C05E7.1 – GM2 Activator Protein family member, Caenorhabditis elegans

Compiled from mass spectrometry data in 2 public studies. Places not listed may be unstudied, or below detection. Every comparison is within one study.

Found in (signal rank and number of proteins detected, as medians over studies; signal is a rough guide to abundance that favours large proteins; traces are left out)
young adult — rank 3400 of 4900 (1 study)

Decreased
cisplatin (300 ug/ml, 6 h) vs untreated — 1-day-old adult Caenorhabditis elegans wild-type worms — 1.7x (n=4)
cisplatin (300 ug/ml, 6 h) vs untreated, in sek-1 mutants — 1-day-old adult Caenorhabditis elegans sek-1 mutant worms — 2.1x (n=4)